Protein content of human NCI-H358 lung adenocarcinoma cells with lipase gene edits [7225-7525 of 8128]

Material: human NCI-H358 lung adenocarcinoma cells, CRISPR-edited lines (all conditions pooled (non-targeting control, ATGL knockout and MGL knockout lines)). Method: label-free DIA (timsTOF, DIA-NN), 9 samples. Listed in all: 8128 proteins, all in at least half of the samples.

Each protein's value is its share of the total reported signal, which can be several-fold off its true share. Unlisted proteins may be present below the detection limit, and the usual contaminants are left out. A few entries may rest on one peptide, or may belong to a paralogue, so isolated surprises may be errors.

{"gene": "NAXD", "accession": "Q8IW45", "share (ppm)": 6.4, "detected in": "9/9"}
{"gene": "FRK", "accession": "P42685", "share (ppm)": 6.4, "detected in": "9/9"}
{"gene": "ALG13", "accession": "Q9NP73", "share (ppm)": 6.4, "detected in": "9/9"}
{"gene": "TUBE1", "accession": "Q9UJT0", "share (ppm)": 6.4, "detected in": "9/9"}
{"gene": "DHRS1", "accession": "Q96LJ7", "share (ppm)": 6.3, "detected in": "9/9"}
{"gene": "TOMM40L", "accession": "Q969M1", "share (ppm)": 6.3, "detected in": "9/9"}
{"gene": "WDSUB1", "accession": "Q8N9V3", "share (ppm)": 6.3, "detected in": "9/9"}
{"gene": "JAG2", "accession": "Q9Y219", "share (ppm)": 6.3, "detected in": "9/9"}
{"gene": "PDP2", "accession": "Q9P2J9", "share (ppm)": 6.3, "detected in": "9/9"}
{"gene": "FAM241B", "accession": "Q96D05", "share (ppm)": 6.3, "detected in": "9/9"}
{"gene": "NKD2", "accession": "Q969F2", "share (ppm)": 6.3, "detected in": "9/9"}
{"gene": "RDH10", "accession": "Q8IZV5", "share (ppm)": 6.3, "detected in": "9/9"}
{"gene": "ZNF850", "accession": "A8MQ14", "share (ppm)": 6.3, "detected in": "9/9"}
{"gene": "LRP8", "accession": "Q14114", "share (ppm)": 6.3, "detected in": "9/9"}
{"gene": "CYP4X1", "accession": "Q8N118", "share (ppm)": 6.3, "detected in": "7/9"}
{"gene": "MAP3K7", "accession": "O43318", "share (ppm)": 6.3, "detected in": "9/9"}
{"gene": "JADE3", "accession": "Q92613", "share (ppm)": 6.3, "detected in": "9/9"}
{"gene": "RAD54L", "accession": "Q92698", "share (ppm)": 6.3, "detected in": "9/9"}
{"gene": "PLEKHG4", "accession": "Q58EX7", "share (ppm)": 6.3, "detected in": "9/9"}
{"gene": "INPP5F", "accession": "Q9Y2H2", "share (ppm)": 6.3, "detected in": "9/9"}
{"gene": "LYRM2", "accession": "Q9NU23", "share (ppm)": 6.3, "detected in": "9/9"}
{"gene": "ZNF286A", "accession": "Q9HBT8", "share (ppm)": 6.3, "detected in": "9/9"}
{"gene": "FBLIM1", "accession": "Q8WUP2", "share (ppm)": 6.3, "detected in": "8/9"}
{"gene": "N4BP2", "accession": "Q86UW6", "share (ppm)": 6.3, "detected in": "9/9"}
{"gene": "ZNF281", "accession": "Q9Y2X9", "share (ppm)": 6.3, "detected in": "9/9"}
{"gene": "NFIL3", "accession": "Q16649", "share (ppm)": 6.3, "detected in": "9/9"}
{"gene": "NBEA", "accession": "Q8NFP9", "share (ppm)": 6.3, "detected in": "9/9"}
{"gene": "MBD4", "accession": "O95243", "share (ppm)": 6.3, "detected in": "9/9"}
{"gene": "SLCO4A1", "accession": "Q96BD0", "share (ppm)": 6.3, "detected in": "9/9"}
{"gene": "EEF1AKMT1", "accession": "Q8WVE0", "share (ppm)": 6.2, "detected in": "9/9"}
{"gene": "PTK6", "accession": "Q13882", "share (ppm)": 6.2, "detected in": "9/9"}
{"gene": "MAGI1", "accession": "Q96QZ7", "share (ppm)": 6.2, "detected in": "9/9"}
{"gene": "RINL", "accession": "Q6ZS11", "share (ppm)": 6.2, "detected in": "9/9"}
{"gene": "MRPS18C", "accession": "Q9Y3D5", "share (ppm)": 6.2, "detected in": "9/9"}
{"gene": "SPOP", "accession": "O43791", "share (ppm)": 6.2, "detected in": "9/9"}
{"gene": "FKRP", "accession": "Q9H9S5", "share (ppm)": 6.2, "detected in": "9/9"}
{"gene": "GPBP1", "accession": "Q86WP2", "share (ppm)": 6.2, "detected in": "9/9"}
{"gene": "SLC29A3", "accession": "Q9BZD2", "share (ppm)": 6.2, "detected in": "9/9"}
{"gene": "ADGRL2", "accession": "O95490", "share (ppm)": 6.2, "detected in": "9/9"}
{"gene": "EEPD1", "accession": "Q7L9B9", "share (ppm)": 6.2, "detected in": "9/9"}
{"gene": "ALS2", "accession": "Q96Q42", "share (ppm)": 6.2, "detected in": "9/9"}
{"gene": "ZNHIT1", "accession": "O43257", "share (ppm)": 6.2, "detected in": "9/9"}
{"gene": "ZFP1", "accession": "Q6P2D0", "share (ppm)": 6.2, "detected in": "9/9"}
{"gene": "PINX1", "accession": "Q96BK5", "share (ppm)": 6.2, "detected in": "9/9"}
{"gene": "BRPF1", "accession": "P55201", "share (ppm)": 6.2, "detected in": "9/9"}
{"gene": "PLEKHA3", "accession": "Q9HB20", "share (ppm)": 6.2, "detected in": "9/9"}
{"gene": "OTUD5", "accession": "Q96G74", "share (ppm)": 6.2, "detected in": "9/9"}
{"gene": "UNK", "accession": "Q9C0B0", "share (ppm)": 6.2, "detected in": "9/9"}
{"gene": "ELAC1", "accession": "Q9H777", "share (ppm)": 6.2, "detected in": "9/9"}
{"gene": "SPANXA1", "accession": "Q9NS26", "share (ppm)": 6.2, "detected in": "9/9"}
{"gene": "FMN1", "accession": "Q68DA7", "share (ppm)": 6.2, "detected in": "9/9"}
{"gene": "TET2", "accession": "Q6N021", "share (ppm)": 6.2, "detected in": "9/9"}
{"gene": "CLDN10", "accession": "P78369", "share (ppm)": 6.2, "detected in": "9/9"}
{"gene": "UBE2J2", "accession": "Q8N2K1", "share (ppm)": 6.2, "detected in": "9/9"}
{"gene": "TIPIN", "accession": "Q9BVW5", "share (ppm)": 6.2, "detected in": "9/9"}
{"gene": "TMEM120A", "accession": "Q9BXJ8", "share (ppm)": 6.2, "detected in": "9/9"}
{"gene": "MRFAP1L2", "accession": "B2RBV5", "share (ppm)": 6.1, "detected in": "9/9"}
{"gene": "PLEKHM2", "accession": "Q8IWE5", "share (ppm)": 6.1, "detected in": "9/9"}
{"gene": "NFIA", "accession": "Q12857", "share (ppm)": 6.1, "detected in": "9/9"}
{"gene": "RC3H2", "accession": "Q9HBD1", "share (ppm)": 6.1, "detected in": "9/9"}
{"gene": "FIGN", "accession": "Q5HY92", "share (ppm)": 6.1, "detected in": "9/9"}
{"gene": "RIN3", "accession": "Q8TB24", "share (ppm)": 6.1, "detected in": "9/9"}
{"gene": "ZMYM6", "accession": "O95789", "share (ppm)": 6.1, "detected in": "9/9"}
{"gene": "GRHL1", "accession": "Q9NZI5", "share (ppm)": 6.1, "detected in": "9/9"}
{"gene": "SLC39A6", "accession": "Q13433", "share (ppm)": 6.1, "detected in": "9/9"}
{"gene": "SCRN3", "accession": "Q0VDG4", "share (ppm)": 6.1, "detected in": "9/9"}
{"gene": "TTLL4", "accession": "Q14679", "share (ppm)": 6.1, "detected in": "9/9"}
{"gene": "GLRX2", "accession": "Q9NS18", "share (ppm)": 6.1, "detected in": "9/9"}
{"gene": "PXK", "accession": "Q7Z7A4", "share (ppm)": 6.1, "detected in": "9/9"}
{"gene": "CYFIP2", "accession": "Q96F07", "share (ppm)": 6.1, "detected in": "9/9"}
{"gene": "POM121", "accession": "Q96HA1", "share (ppm)": 6.1, "detected in": "9/9"}
{"gene": "RCHY1", "accession": "Q96PM5", "share (ppm)": 6.1, "detected in": "9/9"}
{"gene": "MKRN1", "accession": "Q9UHC7", "share (ppm)": 6.1, "detected in": "9/9"}
{"gene": "ADAM28", "accession": "Q9UKQ2", "share (ppm)": 6.1, "detected in": "9/9"}
{"gene": "ATP8B1", "accession": "O43520", "share (ppm)": 6.1, "detected in": "9/9"}
{"gene": "LMBRD1", "accession": "Q9NUN5", "share (ppm)": 6.1, "detected in": "9/9"}
{"gene": "DCUN1D3", "accession": "Q8IWE4", "share (ppm)": 6.1, "detected in": "9/9"}
{"gene": "DYNLT2B", "accession": "Q8WW35", "share (ppm)": 6.1, "detected in": "9/9"}
{"gene": "MAPK6", "accession": "Q16659", "share (ppm)": 6.1, "detected in": "9/9"}
{"gene": "KLF16", "accession": "Q9BXK1", "share (ppm)": 6.1, "detected in": "9/9"}
{"gene": "ZFHX3", "accession": "Q15911", "share (ppm)": 6.1, "detected in": "9/9"}
{"gene": "PLEKHG1", "accession": "Q9ULL1", "share (ppm)": 6, "detected in": "9/9"}
{"gene": "ANKRD13C", "accession": "Q8N6S4", "share (ppm)": 6, "detected in": "9/9"}
{"gene": "COX17", "accession": "Q14061", "share (ppm)": 6, "detected in": "9/9"}
{"gene": "MLXIP", "accession": "Q9HAP2", "share (ppm)": 6, "detected in": "9/9"}
{"gene": "ULBP3", "accession": "Q9BZM4", "share (ppm)": 6, "detected in": "9/9"}
{"gene": "DMXL1", "accession": "Q9Y485", "share (ppm)": 6, "detected in": "9/9"}
{"gene": "NMES1", "accession": "Q9C002", "share (ppm)": 6, "detected in": "9/9"}
{"gene": "PTS", "accession": "Q03393", "share (ppm)": 6, "detected in": "9/9"}
{"gene": "YAF2", "accession": "Q8IY57", "share (ppm)": 6, "detected in": "9/9"}
{"gene": "RBBP8", "accession": "Q99708", "share (ppm)": 6, "detected in": "9/9"}
{"gene": "HES1", "accession": "Q14469", "share (ppm)": 6, "detected in": "9/9"}
{"gene": "INPP5A", "accession": "Q14642", "share (ppm)": 6, "detected in": "9/9"}
{"gene": "CEP20", "accession": "Q96NB1", "share (ppm)": 6, "detected in": "9/9"}
{"gene": "EFNB2", "accession": "P52799", "share (ppm)": 6, "detected in": "9/9"}
{"gene": "CDX1/CDX2", "accession": "P47902", "share (ppm)": 6, "detected in": "7/9"}
{"gene": "OBI1", "accession": "Q5W0B1", "share (ppm)": 6, "detected in": "9/9"}
{"gene": "ZNF14", "accession": "P17017", "share (ppm)": 5.9, "detected in": "9/9"}
{"gene": "AP1AR", "accession": "Q63HQ0", "share (ppm)": 5.9, "detected in": "9/9"}
{"gene": "RAB3A", "accession": "P20336", "share (ppm)": 5.9, "detected in": "9/9"}
{"gene": "CDR2L", "accession": "Q86X02", "share (ppm)": 5.9, "detected in": "9/9"}
{"gene": "EMC9", "accession": "Q9Y3B6", "share (ppm)": 5.9, "detected in": "9/9"}
{"gene": "SSBP3", "accession": "Q9BWW4", "share (ppm)": 5.9, "detected in": "9/9"}
{"gene": "CAB39L", "accession": "Q9H9S4", "share (ppm)": 5.9, "detected in": "9/9"}
{"gene": "RNF121", "accession": "Q9H920", "share (ppm)": 5.9, "detected in": "9/9"}
{"gene": "IGSF3", "accession": "O75054", "share (ppm)": 5.9, "detected in": "9/9"}
{"gene": "GGT7", "accession": "Q9UJ14", "share (ppm)": 5.9, "detected in": "9/9"}
{"gene": "TMEM106C", "accession": "Q9BVX2", "share (ppm)": 5.9, "detected in": "7/9"}
{"gene": "PITX1/PITX2", "accession": "P78337", "share (ppm)": 5.9, "detected in": "9/9"}
{"gene": "BICD1", "accession": "Q96G01", "share (ppm)": 5.9, "detected in": "9/9"}
{"gene": "RP9", "accession": "Q8TA86", "share (ppm)": 5.9, "detected in": "9/9"}
{"gene": "UQCR11", "accession": "O14957", "share (ppm)": 5.9, "detected in": "9/9"}
{"gene": "PLEKHA2", "accession": "Q9HB19", "share (ppm)": 5.9, "detected in": "9/9"}
{"gene": "SETD1B", "accession": "Q9UPS6", "share (ppm)": 5.9, "detected in": "9/9"}
{"gene": "SPG11", "accession": "Q96JI7", "share (ppm)": 5.9, "detected in": "9/9"}
{"gene": "COL12A1", "accession": "Q99715", "share (ppm)": 5.9, "detected in": "9/9"}
{"gene": "TACC2", "accession": "O95359", "share (ppm)": 5.9, "detected in": "9/9"}
{"gene": "KLHL26", "accession": "Q53HC5", "share (ppm)": 5.9, "detected in": "9/9"}
{"gene": "THBS4", "accession": "P35443", "share (ppm)": 5.9, "detected in": "9/9"}
{"gene": "ATP7A", "accession": "Q04656", "share (ppm)": 5.9, "detected in": "9/9"}
{"gene": "ADNP2", "accession": "Q6IQ32", "share (ppm)": 5.9, "detected in": "9/9"}
{"gene": "MSL3", "accession": "Q8N5Y2", "share (ppm)": 5.8, "detected in": "9/9"}
{"gene": "CYB561", "accession": "P49447", "share (ppm)": 5.8, "detected in": "9/9"}
{"gene": "ZFYVE26", "accession": "Q68DK2", "share (ppm)": 5.8, "detected in": "9/9"}
{"gene": "SAP30L", "accession": "Q9HAJ7", "share (ppm)": 5.8, "detected in": "9/9"}
{"gene": "ARSD", "accession": "P51689", "share (ppm)": 5.8, "detected in": "9/9"}
{"gene": "FCHO1", "accession": "O14526", "share (ppm)": 5.8, "detected in": "9/9"}
{"gene": "CPQ", "accession": "Q9Y646", "share (ppm)": 5.8, "detected in": "9/9"}
{"gene": "ACTN2", "accession": "P35609", "share (ppm)": 5.8, "detected in": "9/9"}
{"gene": "WDR41", "accession": "Q9HAD4", "share (ppm)": 5.8, "detected in": "9/9"}
{"gene": "MUC16", "accession": "Q8WXI7", "share (ppm)": 5.8, "detected in": "9/9"}
{"gene": "MTMR9", "accession": "Q96QG7", "share (ppm)": 5.8, "detected in": "9/9"}
{"gene": "TUBGCP6", "accession": "Q96RT7", "share (ppm)": 5.8, "detected in": "9/9"}
{"gene": "IFT20", "accession": "Q8IY31", "share (ppm)": 5.8, "detected in": "9/9"}
{"gene": "THAP4", "accession": "Q8WY91", "share (ppm)": 5.8, "detected in": "9/9"}
{"gene": "ARID4A", "accession": "P29374", "share (ppm)": 5.7, "detected in": "9/9"}
{"gene": "CDKN2D", "accession": "P55273", "share (ppm)": 5.7, "detected in": "9/9"}
{"gene": "TCF19", "accession": "Q9Y242", "share (ppm)": 5.7, "detected in": "9/9"}
{"gene": "MCAM", "accession": "P43121", "share (ppm)": 5.7, "detected in": "9/9"}
{"gene": "PCNT", "accession": "O95613", "share (ppm)": 5.7, "detected in": "9/9"}
{"gene": "NFYA", "accession": "P23511", "share (ppm)": 5.7, "detected in": "9/9"}
{"gene": "WNT9A", "accession": "O14904", "share (ppm)": 5.7, "detected in": "9/9"}
{"gene": "AKAP12", "accession": "Q02952", "share (ppm)": 5.7, "detected in": "9/9"}
{"gene": "PLEKHA1", "accession": "Q9HB21", "share (ppm)": 5.7, "detected in": "9/9"}
{"gene": "GORAB", "accession": "Q5T7V8", "share (ppm)": 5.7, "detected in": "9/9"}
{"gene": "YOD1", "accession": "Q5VVQ6", "share (ppm)": 5.7, "detected in": "9/9"}
{"gene": "TRIM5", "accession": "Q9C035", "share (ppm)": 5.7, "detected in": "9/9"}
{"gene": "KDM5D", "accession": "Q9BY66", "share (ppm)": 5.7, "detected in": "9/9"}
{"gene": "ASAP2", "accession": "O43150", "share (ppm)": 5.7, "detected in": "9/9"}
{"gene": "KAT5", "accession": "Q92993", "share (ppm)": 5.7, "detected in": "9/9"}
{"gene": "NUS1", "accession": "Q96E22", "share (ppm)": 5.7, "detected in": "9/9"}
{"gene": "HACD4", "accession": "Q5VWC8", "share (ppm)": 5.7, "detected in": "9/9"}
{"gene": "POC5", "accession": "Q8NA72", "share (ppm)": 5.7, "detected in": "9/9"}
{"gene": "DCAF4", "accession": "Q8WV16", "share (ppm)": 5.7, "detected in": "9/9"}
{"gene": "TWNK", "accession": "Q96RR1", "share (ppm)": 5.7, "detected in": "9/9"}
{"gene": "FASTKD3", "accession": "Q14CZ7", "share (ppm)": 5.7, "detected in": "9/9"}
{"gene": "KANK1", "accession": "Q14678", "share (ppm)": 5.6, "detected in": "9/9"}
{"gene": "OTUB2", "accession": "Q96DC9", "share (ppm)": 5.6, "detected in": "9/9"}
{"gene": "WDR59", "accession": "Q6PJI9", "share (ppm)": 5.6, "detected in": "9/9"}
{"gene": "NTAN1", "accession": "Q96AB6", "share (ppm)": 5.6, "detected in": "8/9"}
{"gene": "FHIT", "accession": "P49789", "share (ppm)": 5.6, "detected in": "9/9"}
{"gene": "C7orf25", "accession": "Q9BPX7", "share (ppm)": 5.6, "detected in": "9/9"}
{"gene": "IPPK", "accession": "Q9H8X2", "share (ppm)": 5.6, "detected in": "9/9"}
{"gene": "SEC61A2", "accession": "Q9H9S3", "share (ppm)": 5.6, "detected in": "8/9"}
{"gene": "MTRF1", "accession": "O75570", "share (ppm)": 5.6, "detected in": "9/9"}
{"gene": "ZBED1", "accession": "O96006", "share (ppm)": 5.6, "detected in": "9/9"}
{"gene": "HCAR1", "accession": "Q9BXC0", "share (ppm)": 5.6, "detected in": "9/9"}
{"gene": "ITGB2", "accession": "P05107", "share (ppm)": 5.6, "detected in": "9/9"}
{"gene": "LRRC45", "accession": "Q96CN5", "share (ppm)": 5.6, "detected in": "9/9"}
{"gene": "KBTBD6", "accession": "Q86V97", "share (ppm)": 5.6, "detected in": "9/9"}
{"gene": "CDCA7", "accession": "Q9BWT1", "share (ppm)": 5.6, "detected in": "9/9"}
{"gene": "GTF2IRD1", "accession": "Q9UHL9", "share (ppm)": 5.6, "detected in": "9/9"}
{"gene": "PDSS2", "accession": "Q86YH6", "share (ppm)": 5.6, "detected in": "9/9"}
{"gene": "E2F3", "accession": "O00716", "share (ppm)": 5.6, "detected in": "9/9"}
{"gene": "TM4SF1", "accession": "P30408", "share (ppm)": 5.5, "detected in": "9/9"}
{"gene": "CPA1/CPB1", "accession": "P15085", "share (ppm)": 5.5, "detected in": "9/9"}
{"gene": "MAD2L2", "accession": "Q9UI95", "share (ppm)": 5.5, "detected in": "9/9"}
{"gene": "NHLRC3", "accession": "Q5JS37", "share (ppm)": 5.5, "detected in": "9/9"}
{"gene": "FA2H", "accession": "Q7L5A8", "share (ppm)": 5.5, "detected in": "9/9"}
{"gene": "PANK1", "accession": "Q8TE04", "share (ppm)": 5.5, "detected in": "9/9"}
{"gene": "SLC5A3", "accession": "P53794", "share (ppm)": 5.5, "detected in": "9/9"}
{"gene": "PPP1R11", "accession": "O60927", "share (ppm)": 5.5, "detected in": "9/9"}
{"gene": "BCOR", "accession": "Q6W2J9", "share (ppm)": 5.5, "detected in": "9/9"}
{"gene": "TARS3", "accession": "A2RTX5", "share (ppm)": 5.5, "detected in": "9/9"}
{"gene": "VWA5A", "accession": "O00534", "share (ppm)": 5.5, "detected in": "9/9"}
{"gene": "BDP1", "accession": "A6H8Y1", "share (ppm)": 5.5, "detected in": "9/9"}
{"gene": "PHC3", "accession": "Q8NDX5", "share (ppm)": 5.5, "detected in": "9/9"}
{"gene": "PRELID3B", "accession": "Q9Y3B1", "share (ppm)": 5.5, "detected in": "9/9"}
{"gene": "BLTP3B", "accession": "A0JNW5", "share (ppm)": 5.5, "detected in": "9/9"}
{"gene": "BTBD9", "accession": "Q96Q07", "share (ppm)": 5.5, "detected in": "9/9"}
{"gene": "ZNF414", "accession": "Q96IQ9", "share (ppm)": 5.5, "detected in": "9/9"}
{"gene": "GLIPR2", "accession": "Q9H4G4", "share (ppm)": 5.5, "detected in": "9/9"}
{"gene": "PHLPP1", "accession": "O60346", "share (ppm)": 5.5, "detected in": "9/9"}
{"gene": "TMEM62", "accession": "Q0P6H9", "share (ppm)": 5.5, "detected in": "9/9"}
{"gene": "ABRACL", "accession": "Q9P1F3", "share (ppm)": 5.5, "detected in": "9/9"}
{"gene": "CAMKK1", "accession": "Q8N5S9", "share (ppm)": 5.5, "detected in": "9/9"}
{"gene": "CCDC117", "accession": "Q8IWD4", "share (ppm)": 5.4, "detected in": "9/9"}
{"gene": "PAN2", "accession": "Q504Q3", "share (ppm)": 5.4, "detected in": "9/9"}
{"gene": "IFI30", "accession": "P13284", "share (ppm)": 5.4, "detected in": "9/9"}
{"gene": "GGACT", "accession": "Q9BVM4", "share (ppm)": 5.4, "detected in": "9/9"}
{"gene": "SENP2", "accession": "Q9HC62", "share (ppm)": 5.4, "detected in": "9/9"}
{"gene": "CEP83", "accession": "Q9Y592", "share (ppm)": 5.4, "detected in": "9/9"}
{"gene": "P3H3", "accession": "Q8IVL6", "share (ppm)": 5.4, "detected in": "9/9"}
{"gene": "UBE3D", "accession": "Q7Z6J8", "share (ppm)": 5.4, "detected in": "9/9"}
{"gene": "TRMT61B", "accession": "Q9BVS5", "share (ppm)": 5.4, "detected in": "9/9"}
{"gene": "POLM", "accession": "Q9NP87", "share (ppm)": 5.4, "detected in": "9/9"}
{"gene": "PTP4A1", "accession": "Q93096", "share (ppm)": 5.4, "detected in": "9/9"}
{"gene": "KLHL41", "accession": "O60662", "share (ppm)": 5.4, "detected in": "9/9"}
{"gene": "LTBP1", "accession": "Q14766", "share (ppm)": 5.4, "detected in": "9/9"}
{"gene": "GDPD1", "accession": "Q8N9F7", "share (ppm)": 5.4, "detected in": "9/9"}
{"gene": "COL5A2", "accession": "P05997", "share (ppm)": 5.4, "detected in": "8/9"}
{"gene": "COL1A1", "accession": "P02452", "share (ppm)": 5.4, "detected in": "8/9"}
{"gene": "ALMS1", "accession": "Q8TCU4", "share (ppm)": 5.4, "detected in": "9/9"}
{"gene": "SPIN4", "accession": "Q56A73", "share (ppm)": 5.4, "detected in": "9/9"}
{"gene": "SLC39A7", "accession": "Q92504", "share (ppm)": 5.4, "detected in": "9/9"}
{"gene": "RFX2", "accession": "P48378", "share (ppm)": 5.4, "detected in": "9/9"}
{"gene": "PLCG2", "accession": "P16885", "share (ppm)": 5.3, "detected in": "9/9"}
{"gene": "ULK1", "accession": "O75385", "share (ppm)": 5.3, "detected in": "9/9"}
{"gene": "FHOD3", "accession": "Q2V2M9", "share (ppm)": 5.3, "detected in": "9/9"}
{"gene": "INPP5K", "accession": "Q9BT40", "share (ppm)": 5.3, "detected in": "9/9"}
{"gene": "UBE2J1", "accession": "Q9Y385", "share (ppm)": 5.3, "detected in": "9/9"}
{"gene": "ABHD13", "accession": "Q7L211", "share (ppm)": 5.3, "detected in": "9/9"}
{"gene": "SIK2", "accession": "Q9H0K1", "share (ppm)": 5.3, "detected in": "9/9"}
{"gene": "TDRD7", "accession": "Q8NHU6", "share (ppm)": 5.3, "detected in": "9/9"}
{"gene": "ZNF274", "accession": "Q96GC6", "share (ppm)": 5.3, "detected in": "8/9"}
{"gene": "CCDC88A", "accession": "Q3V6T2", "share (ppm)": 5.2, "detected in": "9/9"}
{"gene": "GTF2H5", "accession": "Q6ZYL4", "share (ppm)": 5.2, "detected in": "9/9"}
{"gene": "RLIM", "accession": "Q9NVW2", "share (ppm)": 5.2, "detected in": "9/9"}
{"gene": "ZNF224", "accession": "Q9NZL3", "share (ppm)": 5.2, "detected in": "9/9"}
{"gene": "SLC16A7", "accession": "O60669", "share (ppm)": 5.2, "detected in": "9/9"}
{"gene": "PASK", "accession": "Q96RG2", "share (ppm)": 5.2, "detected in": "9/9"}
{"gene": "CLIP2", "accession": "Q9UDT6", "share (ppm)": 5.2, "detected in": "9/9"}
{"gene": "TENT4A", "accession": "Q5XG87", "share (ppm)": 5.2, "detected in": "9/9"}
{"gene": "FADS2", "accession": "O95864", "share (ppm)": 5.2, "detected in": "9/9"}
{"gene": "LSM11", "accession": "P83369", "share (ppm)": 5.2, "detected in": "9/9"}
{"gene": "UBN1", "accession": "Q9NPG3", "share (ppm)": 5.2, "detected in": "9/9"}
{"gene": "GPRASP2", "accession": "Q96D09", "share (ppm)": 5.2, "detected in": "9/9"}
{"gene": "CCDC32", "accession": "Q9BV29", "share (ppm)": 5.2, "detected in": "9/9"}
{"gene": "SNX21", "accession": "Q969T3", "share (ppm)": 5.2, "detected in": "9/9"}
{"gene": "CROT", "accession": "Q9UKG9", "share (ppm)": 5.2, "detected in": "9/9"}
{"gene": "ZBTB2", "accession": "Q8N680", "share (ppm)": 5.2, "detected in": "9/9"}
{"gene": "FANCA", "accession": "O15360", "share (ppm)": 5.2, "detected in": "9/9"}
{"gene": "ZCRB1", "accession": "Q8TBF4", "share (ppm)": 5.2, "detected in": "9/9"}
{"gene": "ZNF22", "accession": "P17026", "share (ppm)": 5.2, "detected in": "9/9"}
{"gene": "TMPRSS4", "accession": "Q9NRS4", "share (ppm)": 5.2, "detected in": "9/9"}
{"gene": "TMEM51", "accession": "Q9NW97", "share (ppm)": 5.2, "detected in": "9/9"}
{"gene": "BNIP3", "accession": "Q12983", "share (ppm)": 5.2, "detected in": "9/9"}
{"gene": "CCR7", "accession": "P32248", "share (ppm)": 5.2, "detected in": "8/9"}
{"gene": "FREM2", "accession": "Q5SZK8", "share (ppm)": 5.2, "detected in": "9/9"}
{"gene": "PDE8A", "accession": "O60658", "share (ppm)": 5.1, "detected in": "9/9"}
{"gene": "SKA1", "accession": "Q96BD8", "share (ppm)": 5.1, "detected in": "9/9"}
{"gene": "PIAS4", "accession": "Q8N2W9", "share (ppm)": 5.1, "detected in": "9/9"}
{"gene": "FXYD3", "accession": "Q14802", "share (ppm)": 5.1, "detected in": "9/9"}
{"gene": "PIK3CB", "accession": "P42338", "share (ppm)": 5.1, "detected in": "9/9"}
{"gene": "UPK3BL1/UPK3BL2", "accession": "B0FP48", "share (ppm)": 5.1, "detected in": "8/9"}
{"gene": "WWP1", "accession": "Q9H0M0", "share (ppm)": 5.1, "detected in": "9/9"}
{"gene": "FIBCD1", "accession": "Q8N539", "share (ppm)": 5.1, "detected in": "9/9"}
{"gene": "FBXO46", "accession": "Q6PJ61", "share (ppm)": 5.1, "detected in": "9/9"}
{"gene": "SCD5", "accession": "Q86SK9", "share (ppm)": 5.1, "detected in": "9/9"}
{"gene": "SNAPC5", "accession": "O75971", "share (ppm)": 5.1, "detected in": "9/9"}
{"gene": "SGK3", "accession": "Q96BR1", "share (ppm)": 5.1, "detected in": "9/9"}
{"gene": "BICRA", "accession": "Q9NZM4", "share (ppm)": 5.1, "detected in": "9/9"}
{"gene": "ZNF654", "accession": "Q8IZM8", "share (ppm)": 5.1, "detected in": "9/9"}
{"gene": "NMT2", "accession": "O60551", "share (ppm)": 5.1, "detected in": "9/9"}
{"gene": "AGFG2", "accession": "O95081", "share (ppm)": 5.1, "detected in": "9/9"}
{"gene": "RNF11", "accession": "Q9Y3C5", "share (ppm)": 5.1, "detected in": "9/9"}
{"gene": "FANCM", "accession": "Q8IYD8", "share (ppm)": 5.1, "detected in": "9/9"}
{"gene": "GPATCH2", "accession": "Q9NW75", "share (ppm)": 5.1, "detected in": "9/9"}
{"gene": "FANCG", "accession": "O15287", "share (ppm)": 5.1, "detected in": "9/9"}
{"gene": "CENPA", "accession": "P49450", "share (ppm)": 5.1, "detected in": "9/9"}
{"gene": "BRCA2", "accession": "P51587", "share (ppm)": 5.1, "detected in": "9/9"}
{"gene": "SUV39H2", "accession": "Q9H5I1", "share (ppm)": 5, "detected in": "9/9"}
{"gene": "MED26", "accession": "O95402", "share (ppm)": 5, "detected in": "9/9"}
{"gene": "BBS7", "accession": "Q8IWZ6", "share (ppm)": 5, "detected in": "9/9"}
{"gene": "HLA-F", "accession": "P30511", "share (ppm)": 5, "detected in": "9/9"}
{"gene": "NDUFA1", "accession": "O15239", "share (ppm)": 5, "detected in": "7/9"}
{"gene": "MANBAL", "accession": "Q9NQG1", "share (ppm)": 5, "detected in": "9/9"}
{"gene": "CARD8", "accession": "Q9Y2G2", "share (ppm)": 5, "detected in": "9/9"}
{"gene": "COQ3", "accession": "Q9NZJ6", "share (ppm)": 5, "detected in": "9/9"}
{"gene": "FER1L4", "accession": "A9Z1Z3", "share (ppm)": 5, "detected in": "6/9"}
{"gene": "KCTD2", "accession": "Q14681", "share (ppm)": 5, "detected in": "9/9"}
{"gene": "UGGT2", "accession": "Q9NYU1", "share (ppm)": 5, "detected in": "9/9"}
{"gene": "LRATD1", "accession": "Q96KN4", "share (ppm)": 5, "detected in": "9/9"}
{"gene": "ANGEL2", "accession": "Q5VTE6", "share (ppm)": 5, "detected in": "7/9"}
{"gene": "MPV17L2", "accession": "Q567V2", "share (ppm)": 5, "detected in": "9/9"}
{"gene": "CAMK4", "accession": "Q16566", "share (ppm)": 4.9, "detected in": "9/9"}
{"gene": "SSH2", "accession": "Q76I76", "share (ppm)": 4.9, "detected in": "9/9"}
{"gene": "CLEC3B", "accession": "P05452", "share (ppm)": 4.9, "detected in": "9/9"}
{"gene": "CPM", "accession": "P14384", "share (ppm)": 4.9, "detected in": "9/9"}
{"gene": "FBLN2", "accession": "P98095", "share (ppm)": 4.9, "detected in": "9/9"}
{"gene": "CLOCK", "accession": "O15516", "share (ppm)": 4.9, "detected in": "9/9"}
{"gene": "ZNF791", "accession": "Q3KP31", "share (ppm)": 4.9, "detected in": "9/9"}
{"gene": "HEXD", "accession": "Q8WVB3", "share (ppm)": 4.9, "detected in": "9/9"}
{"gene": "C6orf120", "accession": "Q7Z4R8", "share (ppm)": 4.9, "detected in": "9/9"}
{"gene": "HPS5", "accession": "Q9UPZ3", "share (ppm)": 4.9, "detected in": "9/9"}
{"gene": "ZNF385A", "accession": "Q96PM9", "share (ppm)": 4.9, "detected in": "9/9"}
{"gene": "CCHCR1", "accession": "Q8TD31", "share (ppm)": 4.9, "detected in": "9/9"}
{"gene": "BLOC1S5", "accession": "Q8TDH9", "share (ppm)": 4.9, "detected in": "9/9"}
{"gene": "KLHL20", "accession": "Q9Y2M5", "share (ppm)": 4.9, "detected in": "9/9"}
{"gene": "PTOV1", "accession": "Q86YD1", "share (ppm)": 4.9, "detected in": "9/9"}
{"gene": "EPG5", "accession": "Q9HCE0", "share (ppm)": 4.9, "detected in": "9/9"}